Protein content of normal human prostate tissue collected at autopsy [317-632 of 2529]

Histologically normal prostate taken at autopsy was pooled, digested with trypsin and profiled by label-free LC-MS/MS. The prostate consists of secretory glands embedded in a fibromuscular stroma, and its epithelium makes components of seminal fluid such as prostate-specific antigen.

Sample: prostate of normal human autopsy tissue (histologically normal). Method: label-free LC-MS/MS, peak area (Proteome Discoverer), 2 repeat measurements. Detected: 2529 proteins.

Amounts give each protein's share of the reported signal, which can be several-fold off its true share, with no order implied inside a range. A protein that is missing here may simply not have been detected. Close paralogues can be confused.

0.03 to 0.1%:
  ALDH1A2 Retinal dehydrogenase 2 [O94788]
  ANP32A Acidic leucine-rich nuclear phosphoprotein 32 family member A [P39687]
  ANXA3 Annexin A3 [P12429]
  AOC3 Amine oxidase [copper-containing] 3 [Q16853]
  ARG2 Arginase-2, mitochondrial [P78540]
  ATP1A3 Sodium/potassium-transporting ATPase subunit alpha-3 [P13637]
  BDH2 Dehydrogenase/reductase SDR family member 6 [Q9BUT1]
  CAVIN1 Caveolae-associated protein 1 [Q6NZI2]
  CCT4 T-complex protein 1 subunit delta [P50991]
  CFH Complement factor H [P08603]
  CHCHD2 Coiled-coil-helix-coiled-coil-helix domain-containing protein 2 [Q9Y6H1]
  CLU Clusterin [P10909]
  COL18A1 Collagen alpha-1(XVIII) chain [P39060]
  COL1A2 Collagen alpha-2(I) chain [P08123]
  CTSB Cathepsin B [P07858]
  DDAH2 Putative hydrolase DDAH2 [O95865]
  ECHS1 Enoyl-CoA hydratase, mitochondrial [P30084]
  F2 Prothrombin [P00734]
  FBLN1 Fibulin-1 [P23142]
  FUCA1 Tissue alpha-L-fucosidase [P04066]
  GNAI1 Guanine nucleotide-binding protein G(i) subunit alpha-1 [P63096]
  GNAO1 Guanine nucleotide-binding protein G(o) subunit alpha [P09471]
  GSR Glutathione reductase, mitochondrial [P00390]
  GSS Glutathione synthetase [P48637]
  GSTM2 Glutathione S-transferase Mu 2 [P28161]
  HEBP2 Heme-binding protein 2 [Q9Y5Z4]
  HPR Haptoglobin-related protein [P00739]
  HSP90AB4P Putative heat shock protein HSP 90-beta 4 [Q58FF6]
  HSPH1 Heat shock protein 105 kDa [Q92598]
  IQGAP1 Ras GTPase-activating-like protein IQGAP1 [P46940]
  KLK11 Kallikrein-11 [Q9UBX7]
  LMNA Prelamin-A/C [P02545]
  LTA4H Leukotriene A-4 hydrolase [P09960]
  LUM Lumican [P51884]
  MAP4 Microtubule-associated protein 4 [P27816]
  MYL12A Myosin regulatory light chain 12A [P19105]
  PCBP1 Poly(rC)-binding protein 1 [Q15365]
  PFN2 Profilin-2 [P35080]
  PHGDH D-3-phosphoglycerate dehydrogenase [O43175]
  PPP1CA Serine/threonine-protein phosphatase PP1-alpha catalytic subunit [P62136]
  PPP1CB Serine/threonine-protein phosphatase PP1-beta catalytic subunit [P62140]
  PPP1CC Serine/threonine-protein phosphatase PP1-gamma catalytic subunit [P36873]
  RACK1 Small ribosomal subunit protein RACK1 [P63244]
  RBMXL1 RNA binding motif protein, X-linked-like-1 [Q96E39]
  RHOB Rho-related GTP-binding protein RhoB [P62745]
  RPL22 Large ribosomal subunit protein eL22 [P35268]
  RPL7A Large ribosomal subunit protein eL8 [P62424]
  RPS3 Small ribosomal subunit protein uS3 [P23396]
  S100A11 Protein S100-A11 [P31949]
  SLC25A3 Solute carrier family 25 member 3 [Q00325]
  SOD3 Extracellular superoxide dismutase [Cu-Zn] [P08294]
  TNC Tenascin [P24821]
  TXN Thioredoxin [P10599]
  UBE2D2 Ubiquitin-conjugating enzyme E2 D2 [P62837]
  UBE2D3 Ubiquitin-conjugating enzyme E2 D3 [P61077]

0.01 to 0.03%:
  ABAT 4-aminobutyrate aminotransferase, mitochondrial [P80404]
  ACE Angiotensin-converting enzyme [P12821]
  ACLY ATP-citrate synthase [P53396]
  ACTR2 Actin-related protein 2 [P61160]
  AKAP12 A-kinase anchor protein 12 [Q02952]
  AKR1A1 Aldo-keto reductase family 1 member A1 [P14550]
  AKR1B1 Aldo-keto reductase family 1 member B1 [P15121]
  ALDH16A1 Aldehyde dehydrogenase family 16 member A1 [Q8IZ83]
  ALDH1A3 Retinaldehyde dehydrogenase 3 [P47895]
  ALDH1B1 Aldehyde dehydrogenase X, mitochondrial [P30837]
  ALDH4A1 Delta-1-pyrroline-5-carboxylate dehydrogenase, mitochondrial [P30038]
  AMBP Protein AMBP [P02760]
  ANP32B Acidic leucine-rich nuclear phosphoprotein 32 family member B [Q92688]
  ANXA4 Annexin A4 [P09525]
  ANXA7 Annexin A7 [P20073]
  APOA2 Apolipoprotein A-II [P02652]
  APOA4 Apolipoprotein A-IV [P06727]
  ARF3 ADP-ribosylation factor 3 [P61204]
  ARPC4 Actin-related protein 2/3 complex subunit 4 [P59998]
  ATP1A2 Sodium/potassium-transporting ATPase subunit alpha-2 [P50993]
  ATP1B3 Sodium/potassium-transporting ATPase subunit beta-3 [P54709]
  ATP2A3 Sarcoplasmic/endoplasmic reticulum calcium ATPase 3 [Q93084]
  ATP5MF ATP synthase F(0) complex subunit f, mitochondrial [P56134]
  ATP5PO ATP synthase peripheral stalk subunit OSCP, mitochondrial [P48047]
  BLVRA Biliverdin reductase A [P53004]
  BTF3 Transcription factor BTF3 [P20290]
  CA1 Carbonic anhydrase 1 [P00915]
  CAP1 Adenylyl cyclase-associated protein 1 [Q01518]
  CAPNS1 Calpain small subunit 1 [P04632]
  CAPZA1 F-actin-capping protein subunit alpha-1 [P52907]
  CAV1 Caveolin-1 [Q03135]
  CAV3 Caveolin-3 [P56539]
  CCT2 T-complex protein 1 subunit beta [P78371]
  CCT3 T-complex protein 1 subunit gamma [P49368]
  CCT6A T-complex protein 1 subunit zeta [P40227]
  CCT8 T-complex protein 1 subunit theta [P50990]
  CD47 Leukocyte surface antigen CD47 [Q08722]
  CD59 CD59 glycoprotein [P13987]
  CDC37 Hsp90 co-chaperone Cdc37 [Q16543]
  CDC42 Cell division control protein 42 homolog [P60953]
  CFL2 Cofilin-2 [Q9Y281]
  CKAP4 Cytoskeleton-associated protein 4 [Q07065]
  CLTCL1 Clathrin heavy chain 2 [P53675]
  CMBL Carboxymethylenebutenolidase homolog [Q96DG6]
  COL15A1 Collagen alpha-1(XV) chain [P39059]
  COX7A2 Cytochrome c oxidase subunit 7A2, mitochondrial [P14406]
  CRMP1 Dihydropyrimidinase-related protein 1 [Q14194]
  CS Citrate synthase, mitochondrial [O75390]
  CTSD Cathepsin D [P07339]
  CYB5R3 NADH-cytochrome b5 reductase 3 [P00387]
  CZIB CXXC motif containing zinc binding protein [Q9NWV4]
  DBI Acyl-CoA-binding protein [P07108]
  DCTN2 Dynactin subunit 2 [Q13561]
  DCXR L-xylulose reductase [Q7Z4W1]
  DPP4 Dipeptidyl peptidase 4 [P27487]
  DYNC1H1 Cytoplasmic dynein 1 heavy chain 1 [Q14204]
  ECH1 Delta(3,5)-Delta(2,4)-dienoyl-CoA isomerase, mitochondrial [Q13011]
  EEF1D Elongation factor 1-delta [P29692]
  EEF2 Elongation factor 2 [P13639]
  EHD2 EH domain-containing protein 2 [Q9NZN4]
  EIF2S3 Eukaryotic translation initiation factor 2 subunit 3 [P41091]
  EIF4A1 Eukaryotic initiation factor 4A-I [P60842]
  EIF4A2 Eukaryotic initiation factor 4A-II [Q14240]
  EIF4A3 Eukaryotic initiation factor 4A-III [P38919]
  EMILIN1 EMILIN-1 [Q9Y6C2]
  EML2 Echinoderm microtubule-associated protein-like 2 [O95834]
  EPHX2 Bifunctional epoxide hydrolase 2 [P34913]
  ERAP1 Endoplasmic reticulum aminopeptidase 1 [Q9NZ08]
  ESD S-formylglutathione hydrolase [P10768]
  ETFA Electron transfer flavoprotein subunit alpha, mitochondrial [P13804]
  FASN Fatty acid synthase [P49327]
  FBN2 Fibrillin-2 [P35556]
  FERMT2 Fermitin family homolog 2 [Q96AC1]
  FN1 Fibronectin [P02751]
  GALM Galactose mutarotase [Q96C23]
  GDI1 Rab GDP dissociation inhibitor alpha [P31150]
  GLOD4 Glyoxalase domain-containing protein 4 [Q9HC38]
  GMPPB Mannose-1-phosphate guanylyltransferase catalytic subunit beta [Q9Y5P6]
  GNAI3 Guanine nucleotide-binding protein G(i) subunit alpha-3 [P08754]
  GNAL Guanine nucleotide-binding protein G(olf) subunit alpha [P38405]
  GNAS Guanine nucleotide-binding protein G(s) subunit alpha isoforms XLas [Q5JWF2]
  GNB1 Guanine nucleotide-binding protein G(I)/G(S)/G(T) subunit beta-1 [P62873]
  GNB2 Guanine nucleotide-binding protein G(I)/G(S)/G(T) subunit beta-2 [P62879]
  GNB4 Guanine nucleotide-binding protein subunit beta-4 [Q9HAV0]
  GNPDA1 Glucosamine-6-phosphate deaminase 1 [P46926]
  GOLGA8F Putative golgin subfamily A member 8F/8G [Q08AF8]
  GOT1 Aspartate aminotransferase, cytoplasmic [P17174]
  GPD2 Glycerol-3-phosphate dehydrogenase, mitochondrial [P43304]
  GPX4 Phospholipid hydroperoxide glutathione peroxidase GPX4 [P36969]
  GRHPR Glyoxylate reductase/hydroxypyruvate reductase [Q9UBQ7]
  GSTM3 Glutathione S-transferase Mu 3 [P21266]
  GSTM5 Glutathione S-transferase Mu 5 [P46439]
  HARS2 Histidine--tRNA ligase, mitochondrial [P49590]
  HINT1 Adenosine 5'-monophosphoramidase HINT1 [P49773]
  HK1 Hexokinase-1 [P19367]
  HNRNPA2B1 Heterogeneous nuclear ribonucleoproteins A2/B1 [P22626]
  HNRNPA3 Heterogeneous nuclear ribonucleoprotein A3 [P51991]
  HNRNPC Heterogeneous nuclear ribonucleoproteins C1/C2 [P07910]
  HNRNPF Heterogeneous nuclear ribonucleoprotein F [P52597]
  HNRNPH1 Heterogeneous nuclear ribonucleoprotein H [P31943]
  HNRNPH2 Heterogeneous nuclear ribonucleoprotein H2 [P55795]
  HNRNPL Heterogeneous nuclear ribonucleoprotein L [P14866]
  HNRNPM Heterogeneous nuclear ribonucleoprotein M [P52272]
  HNRNPR Heterogeneous nuclear ribonucleoprotein R [O43390]
  HRG Histidine-rich glycoprotein [P04196]
  HSP90AA5P Putative heat shock protein HSP 90-alpha A5 [Q58FG0]
  HSPA9 Stress-70 protein, mitochondrial [P38646]
  IGKV2-28 Immunoglobulin kappa variable 2-28 [A0A075B6P5]
  IGKV2D-30 Immunoglobulin kappa variable 2D-30 [A0A075B6S6]
  IGKV3-20 Immunoglobulin kappa variable 3-20 [P01619]
  IGKV3D-20 Immunoglobulin kappa variable 3D-20 [A0A0C4DH25]
  ILF3 Interleukin enhancer-binding factor 3 [Q12906]
  ISOC2 Isochorismatase domain-containing protein 2 [Q96AB3]
  ITIH2 Inter-alpha-trypsin inhibitor heavy chain H2 [P19823]
  KHSRP Far upstream element-binding protein 2 [Q92945]
  KNG1 Kininogen-1 [P01042]
  KRT17 Keratin, type I cytoskeletal 17 [Q04695]
  KRT2 Keratin, type II cytoskeletal 2 epidermal [P35908]
  KRT38 Keratin, type I cuticular Ha8 [O76015]
  KTN1 Kinectin [Q86UP2]
  LCN2 Neutrophil gelatinase-associated lipocalin [P80188]
  LDB3 LIM domain-binding protein 3 [O75112]
  LGALS3 Galectin-3 [P17931]
  LSM3 U6 snRNA-associated Sm-like protein LSm3 [P62310]
  LXN Latexin [Q9BS40]
  MAOB Amine oxidase [flavin-containing] B [P27338]
  MME Neprilysin [P08473]
  MPI Mannose-6-phosphate isomerase [P34949]
  MPO Myeloperoxidase [P05164]
  MSMB Beta-microseminoprotein [P08118]
  MT-CO2 Cytochrome c oxidase subunit 2 [P00403]
  MTPN Myotrophin [P58546]
  MYH10 Myosin-10 [P35580]
  MYH14 Myosin-14 [Q7Z406]
  MYH9 Myosin-9 [P35579]
  NAP1L1 Nucleosome assembly protein 1-like 1 [P55209]
  NCL Nucleolin [P19338]
  NEDD8 Ubiquitin-like protein NEDD8 [Q15843]
  NES Nestin [P48681]
  NIBAN1 Protein Niban 1 [Q9BZQ8]
  NIPSNAP2 Protein NipSnap homolog 2 [O75323]
  NIT2 Omega-amidase NIT2 [Q9NQR4]
  NPEPPS Puromycin-sensitive aminopeptidase [P55786]
  OLFM4 Olfactomedin-4 [Q6UX06]
  PABPC1 Polyadenylate-binding protein 1 [P11940]
  PCMT1 Protein-L-isoaspartate(D-aspartate) O-methyltransferase [P22061]
  PDIA4 Protein disulfide-isomerase A4 [P13667]
  PDLIM3 PDZ and LIM domain protein 3 [Q53GG5]
  PGD 6-phosphogluconate dehydrogenase, decarboxylating [P52209]
  PGLS 6-phosphogluconolactonase [O95336]
  PGRMC1 Membrane-associated progesterone receptor component 1 [O00264]
  PHB1 Prohibitin 1 [P35232]
  PIGR Polymeric immunoglobulin receptor [P01833]
  PLEC Plectin [Q15149]
  PLG Plasminogen [P00747]
  PLS3 Plastin-3 [P13797]
  POSTN Periostin [Q15063]
  PPA1 Inorganic pyrophosphatase [Q15181]
  PPA2 Inorganic pyrophosphatase 2, mitochondrial [Q9H2U2]
  PPP1R12B Protein phosphatase 1 regulatory subunit 12B [O60237]
  PRDX4 Peroxiredoxin-4 [Q13162]
  PRKACA cAMP-dependent protein kinase catalytic subunit alpha [P17612]
  PRKCSH Glucosidase 2 subunit beta [P14314]
  PRSS8 Prostasin [Q16651]
  PSMA5 Proteasome subunit alpha type-5 [P28066]
  PSMA6 Proteasome subunit alpha type-6 [P60900]
  PSMB2 Proteasome subunit beta type-2 [P49721]
  PSMB3 Proteasome subunit beta type-3 [P49720]
  PSME2 Proteasome activator complex subunit 2 [Q9UL46]
  PTGR1 Prostaglandin reductase 1 [Q14914]
  PTPA Serine/threonine-protein phosphatase 2A activator [Q15257]
  PURA Transcriptional activator protein Pur-alpha [Q00577]
  PYGL Glycogen phosphorylase, liver form [P06737]
  PYGM Glycogen phosphorylase, muscle form [P11217]
  RAB10 Ras-related protein Rab-10 [P61026]
  RAB11B Ras-related protein Rab-11B [Q15907]
  RAB14 Ras-related protein Rab-14 [P61106]
  RAB27A Ras-related protein Rab-27A [P51159]
  RAB27B Ras-related protein Rab-27B [O00194]
  RAB3A Ras-related protein Rab-3A [P20336]
  RAB3B Ras-related protein Rab-3B [P20337]
  RAB3C Ras-related protein Rab-3C [Q96E17]
  RAB3D Ras-related protein Rab-3D [O95716]
  RAB7A Ras-related protein Rab-7a [P51149]
  RAB8B Ras-related protein Rab-8B [Q92930]
  RAC2 Ras-related C3 botulinum toxin substrate 2 [P15153]
  RAC3 Ras-related C3 botulinum toxin substrate 3 [P60763]
  RAD23B UV excision repair protein RAD23 homolog B [P54727]
  RAP1A Ras-related protein Rap-1A [P62834]
  RAP1B Ras-related protein Rap-1b [P61224]
  RAP1BL Ras-related protein Rap-1b-like protein [A6NIZ1]
  RDH11 Retinol dehydrogenase 11 [Q8TC12]
  RDX Radixin [P35241]
  RHOG Rho-related GTP-binding protein RhoG [P84095]
  RHOQ Rho-related GTP-binding protein RhoQ [P17081]
  RNPEP Aminopeptidase B [Q9H4A4]
  RPL10A Large ribosomal subunit protein uL1 [P62906]
  RPL12 Large ribosomal subunit protein uL11 [P30050]
  RPL13 Large ribosomal subunit protein eL13 [P26373]
  RPL19 Large ribosomal subunit protein eL19 [P84098]
  RPL21 Large ribosomal subunit protein eL21 [P46778]
  RPL29 Large ribosomal subunit protein eL29 [P47914]
  RPL30 Large ribosomal subunit protein eL30 [P62888]
  RPL35 Large ribosomal subunit protein uL29 [P42766]
  RPL36 Large ribosomal subunit protein eL36 [Q9Y3U8]
  RPL6 Large ribosomal subunit protein eL6 [Q02878]
  RPL7 Large ribosomal subunit protein uL30 [P18124]
  RPS11 Small ribosomal subunit protein uS17 [P62280]
  RPS12 Small ribosomal subunit protein eS12 [P25398]
  RPS13 Small ribosomal subunit protein uS15 [P62277]
  RPS2 Small ribosomal subunit protein uS5 [P15880]
  RPS20 Small ribosomal subunit protein uS10 [P60866]
  RPS3A Small ribosomal subunit protein eS1 [P61247]
  RPS5 Small ribosomal subunit protein uS7 [P46782]
  RPS8 Small ribosomal subunit protein eS8 [P62241]
  S100A10 Protein S100-A10 [P60903]
  S100A4 Protein S100-A4 [P26447]
  SARS1 Serine--tRNA ligase, cytoplasmic [P49591]
  SCRN1 Secernin-1 [Q12765]
  SEMG2 Semenogelin-2 [Q02383]
  SEPTIN11 Septin-11 [Q9NVA2]
  SEPTIN6 Septin-6 [Q14141]
  SEPTIN8 Septin-8 [Q92599]
  SEPTIN9 Septin-9 [Q9UHD8]
  SERPING1 Plasma protease C1 inhibitor [P05155]
  SET Protein SET [Q01105]
  SFPQ Splicing factor, proline- and glutamine-rich [P23246]
  SKP1 S-phase kinase-associated protein 1 [P63208]
  SLC25A5 ADP/ATP translocase 2 [P05141]
  SLC25A6 ADP/ATP translocase 3 [P12236]
  SLC44A2 Choline transporter-like protein 2 [Q8IWA5]
  SNCG Gamma-synuclein [O76070]
  SORBS1 Sorbin and SH3 domain-containing protein 1 [Q9BX66]
  SPR Sepiapterin reductase [P35270]
  SPTAN1 Spectrin alpha chain, non-erythrocytic 1 [Q13813]
  SPTBN1 Spectrin beta chain, non-erythrocytic 1 [Q01082]
  SPTBN4 Spectrin beta chain, non-erythrocytic 4 [Q9H254]
  SRP9 Signal recognition particle 9 kDa protein [P49458]
  SUCLG1 Succinate--CoA ligase [ADP/GDP-forming] subunit alpha, mitochondrial [P53597]
  SYNCRIP Heterogeneous nuclear ribonucleoprotein Q [O60506]
  SYNE1 Nesprin-1 [Q8NF91]
  SYPL1 Synaptophysin-like protein 1 [Q16563]
  TBCA Tubulin-specific chaperone A [O75347]
  TFF3 Trefoil factor 3 [Q07654]
  TGFB1I1 Transforming growth factor beta-1-induced transcript 1 protein [O43294]
  TGM2 Protein-glutamine gamma-glutamyltransferase 2 [P21980]
  TLN2 Talin-2 [Q9Y4G6]
  TMEFF2 Tomoregulin-2 [Q9UIK5]
  TMEM109 Voltage-gated monoatomic cation channel TMEM109 [Q9BVC6]
  TMT1A Thiol S-methyltransferase TMT1A [Q9H8H3]
  TPD52 Tumor protein D52 [P55327]
  TTR Transthyretin [P02766]
  TUFM Elongation factor Tu, mitochondrial [P49411]
  U2AF2 Splicing factor U2AF 65 kDa subunit [P26368]
  UBE2L3 Ubiquitin-conjugating enzyme E2 L3 [P68036]
  UBE2M NEDD8-conjugating enzyme Ubc12 [P61081]
  UBE2N Ubiquitin-conjugating enzyme E2 N [P61088]
  VAMP2 Vesicle-associated membrane protein 2 [P63027]
  VDAC1 Non-selective voltage-gated ion channel VDAC1 [P21796]
  WARS1 Tryptophan--tRNA ligase, cytoplasmic [P23381]
  WDR1 WD repeat-containing protein 1 [O75083]